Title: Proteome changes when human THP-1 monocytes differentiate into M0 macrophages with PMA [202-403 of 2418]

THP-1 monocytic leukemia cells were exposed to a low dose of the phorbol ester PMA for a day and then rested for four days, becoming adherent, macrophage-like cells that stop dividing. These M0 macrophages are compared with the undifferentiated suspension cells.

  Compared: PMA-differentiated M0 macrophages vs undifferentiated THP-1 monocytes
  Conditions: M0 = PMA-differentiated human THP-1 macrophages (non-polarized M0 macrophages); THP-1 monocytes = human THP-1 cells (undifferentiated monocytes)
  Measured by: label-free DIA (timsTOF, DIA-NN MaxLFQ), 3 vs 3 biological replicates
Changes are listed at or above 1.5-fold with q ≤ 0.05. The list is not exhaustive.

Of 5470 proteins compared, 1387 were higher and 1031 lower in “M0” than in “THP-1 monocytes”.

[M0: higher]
  CD44 [7.2x, 3/3 agree]
  FBP1 [7.2x, 3/3 agree]
  PSAP [7.1x, 3/3 agree]
  COL6A1 [6.9x, 3/3 agree]
  GALM [6.9x, 3/3 agree]
  SIAE [6.8x, 3/3 agree]
  DNASE2 [6.8x, 3/3 agree]
  NCEH1 [6.8x, 3/3 agree]
  HK1 [6.7x, 3/3 agree]
  ITGB7 [6.6x, 3/3 agree]
  HMGA1 [6.6x, 3/3 agree]
  GBA1 [6.4x, 3/3 agree]
  ERGIC1 [6.4x, 3/3 agree]
  PPIF [6.4x, 3/3 agree]
  THEMIS2 [6.3x, 3/3 agree]
  TGFB1 [6.2x, 3/3 agree]
  HM13 [6.2x, 3/3 agree]
  ACP2 [6.1x, 3/3 agree]
  RMDN3 [6.1x, 3/3 agree]
  FUCA2 [6.1x, 3/3 agree]
  TMEM63A [6x, 3/3 agree]
  PLCB2 [6x, 3/3 agree]
  ACSL1 [5.9x, 3/3 agree]
  UQCR10 [5.9x, 3/3 agree]
  MYOF [5.9x, 3/3 agree]
  PLAUR [5.8x, 3/3 agree]
  MMP14 [5.8x, 3/3 agree]
  ITGB5 [5.7x, 3/3 agree]
  APOBR [5.7x, 3/3 agree]
  ABCB8 [5.7x, 3/3 agree]
  SLC67A1 [5.6x, 3/3 agree]
  SLC38A7 [5.6x, 3/3 agree]
  HS2ST1 [5.4x, 3/3 agree]
  PAFAH2 [5.4x, 3/3 agree]
  ATP6V0A1 [5.4x, 3/3 agree]
  NDRG2 [5.4x, 3/3 agree]
  NPC2 [5.4x, 3/3 agree]
  ASB6 [5.4x, 3/3 agree]
  CYP2S1 [5.4x, 3/3 agree]
  RENBP [5.3x, 3/3 agree]
  BAK1 [5.3x, 3/3 agree]
  VWA5A [5.3x, 3/3 agree]
  SLC31A1 [5.3x, 3/3 agree]
  KCTD12 [5.3x, 3/3 agree]
  RNF170 [5.2x, 3/3 agree]
  TMEM106A [5.2x, 3/3 agree]
  MLYCD [5.2x, 3/3 agree]
  VSIR [5.1x, 3/3 agree]
  TMPPE [5.1x, 3/3 agree]
  CTSS [5.1x, 3/3 agree]
  MVP [5.1x, 3/3 agree]
  TMBIM1 [5x, 3/3 agree]
  TUBB3 [5x, 3/3 agree]
  DHRS1 [4.9x, 3/3 agree]
  SOD2 [4.9x, 3/3 agree]
  HPCAL1 [4.9x, 3/3 agree]
  CTSL [4.9x, 3/3 agree]
  ITGAV [4.9x, 3/3 agree]
  COX14 [4.9x, 3/3 agree]
  ITGB2 [4.8x, 3/3 agree]
  SGPL1 [4.8x, 3/3 agree]
  ACAA1 [4.8x, 3/3 agree]
  S100A6 [4.8x, 3/3 agree]
  SLC35A4 [4.8x, 3/3 agree]
  TOM1 [4.7x, 3/3 agree]
  DECR1 [4.7x, 3/3 agree]
  CSTB [4.7x, 3/3 agree]
  CLN5 [4.7x, 3/3 agree]
  CLN3 [4.7x, 3/3 agree]
  ITFG1 [4.6x, 3/3 agree]
  ANXA11 [4.6x, 3/3 agree]
  DAB2 [4.6x, 3/3 agree]
  FAHD1 [4.6x, 3/3 agree]
  ABCD1 [4.6x, 3/3 agree]
  ABHD4 [4.6x, 3/3 agree]
  MTCH1 [4.6x, 3/3 agree]
  ACP3 [4.6x, 3/3 agree]
  LETMD1 [4.5x, 3/3 agree]
  DPYSL3 [4.5x, 3/3 agree]
  LIPA [4.4x, 3/3 agree]
  HEXB [4.4x, 3/3 agree]
  ARHGAP18 [4.4x, 3/3 agree]
  SUMF1 [4.4x, 3/3 agree]
  DRAM2 [4.3x, 3/3 agree]
  ATP6V0D1 [4.3x, 3/3 agree]
  TPRG1L [4.3x, 3/3 agree]
  SLC9A1 [4.3x, 3/3 agree]
  PNPO [4.3x, 3/3 agree]

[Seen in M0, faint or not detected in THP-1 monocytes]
  SLC25A25 [3/3 replicates]
  GALNT6 [3/3 replicates]
  ACAD11 [3/3 replicates]
  C1QC [3/3 replicates]
  TMCO4 [3/3 replicates]
  HSD3B7 [3/3 replicates]
  SNTB2 [3/3 replicates]
  ENPP4 [3/3 replicates]
  NRP1 [3/3 replicates]
  LGMN [3/3 replicates]
  SLC43A2 [3/3 replicates]
  BNIP3L [3/3 replicates]
  SPATA20 [3/3 replicates]
  LPL [3/3 replicates]
  FGD4 [3/3 replicates]
  MTSS1 [3/3 replicates]
  DNAJB2 [3/3 replicates]
  CASS4 [3/3 replicates]
  CILP [3/3 replicates]
  COL4A1 [3/3 replicates]
  IDS [3/3 replicates]
  TREM2 [3/3 replicates]
  PLEKHO1 [3/3 replicates]
  PARVB [3/3 replicates]
  SEPTIN10 [3/3 replicates]

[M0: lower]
  CDK6 [4.2x, 3/3 agree]
  RAB27A [4.2x, 3/3 agree]
  BYSL [4.1x, 3/3 agree]
  ASNS [4.1x, 3/3 agree]
  BRD3 [4.1x, 3/3 agree]
  RRM2 [4x, 3/3 agree]
  DNMT1 [4x, 3/3 agree]
  RBM3 [4x, 3/3 agree]
  FAR1 [3.9x, 3/3 agree]
  CGAS [3.9x, 3/3 agree]
  HMGCS1 [3.9x, 3/3 agree]
  SLC38A2 [3.9x, 3/3 agree]
  MDC1 [3.8x, 3/3 agree]
  ZNF574 [3.8x, 2/2 agree]
  PSIP1 [3.8x, 3/3 agree]
  LTV1 [3.7x, 3/3 agree]
  CD70 [3.7x, 2/2 agree]
  HEBP2 [3.6x, 3/3 agree]
  TMA16 [3.6x, 2/2 agree]
  BCAT1 [3.6x, 3/3 agree]
  CA2 [3.6x, 3/3 agree]
  BCL2 [3.6x, 2/2 agree]
  EMB [3.6x, 2/2 agree]
  DDX21 [3.6x, 3/3 agree]
  IRF2BP2 [3.6x, 3/3 agree]
  STK26 [3.6x, 3/3 agree]
  TPD52 [3.5x, 3/3 agree]
  MEF2D [3.5x, 3/3 agree]
  ZCCHC3 [3.5x, 3/3 agree]
  NUDT4 [3.5x, 3/3 agree]
  JPT1 [3.5x, 3/3 agree]
  CDK2 [3.5x, 3/3 agree]
  PLD4 [3.4x, 3/3 agree]
  TPX2 [3.4x, 2/2 agree]
  AK6 [3.4x, 3/3 agree]
  CAMKK2 [3.3x, 3/3 agree]
  FDFT1 [3.3x, 3/3 agree]
  FEN1 [3.3x, 3/3 agree]
  HAT1 [3.3x, 3/3 agree]
  SPN [3.3x, 3/3 agree]
  NOB1 [3.3x, 3/3 agree]
  SPART [3.3x, 3/3 agree]
  ARHGEF6 [3.2x, 3/3 agree]
  VRK1 [3.2x, 3/3 agree]
  NUCB2 [3.2x, 3/3 agree]
  ADISSP [3.2x, 3/3 agree]
  ANP32E [3.2x, 3/3 agree]
  RIF1 [3.2x, 3/3 agree]
  POLR1F [3.2x, 3/3 agree]
  POLA2 [3.2x, 3/3 agree]
  DCTPP1 [3.2x, 3/3 agree]
  CHD1 [3.2x, 2/2 agree]
  CEBPA [3.2x, 3/3 agree]
  CCDC50 [3.2x, 2/2 agree]
  UCK2 [3.1x, 3/3 agree]
  PPP3CA [3.1x, 3/3 agree]
  PPP1R3G [3.1x, 2/2 agree]
  CYP51A1 [3.1x, 3/3 agree]
  KPNA2 [3.1x, 3/3 agree]
  SATB2 [3x, 3/3 agree]
  NOLC1 [3x, 3/3 agree]
  NECTIN2 [3x, 3/3 agree]
  DCK [3x, 3/3 agree]
  PAICS [3x, 3/3 agree]
  NFYA [3x, 2/2 agree]
  PSPH [3x, 3/3 agree]
  CHRAC1 [3x, 2/2 agree]
  MSH6 [2.9x, 3/3 agree]
  HMGN5 [2.9x, 3/3 agree]
  USP48 [2.9x, 3/3 agree]
  SLFN11 [2.9x, 3/3 agree]
  NUDT1 [2.9x, 3/3 agree]
  SLX9 [2.9x, 2/2 agree]
  ARID3A [2.9x, 3/3 agree]
  TLK1 [2.9x, 2/2 agree]
  CFAP298 [2.9x, 3/3 agree]
  RFC4 [2.9x, 3/3 agree]
  PPAT [2.9x, 3/3 agree]
  RILPL2 [2.9x, 3/3 agree]
  APAF1 [2.9x, 3/3 agree]
  NHERF1 [2.9x, 3/3 agree]
  SUMO2 [2.9x, 3/3 agree]
  RFC5 [2.9x, 3/3 agree]
  GAMT [2.9x, 3/3 agree]
  TACC3 [2.9x, 3/3 agree]
  SLC27A2 [2.8x, 3/3 agree]
  WDHD1 [2.8x, 3/3 agree]
  PRIM2 [2.8x, 2/2 agree]
  PTMA [2.8x, 3/3 agree]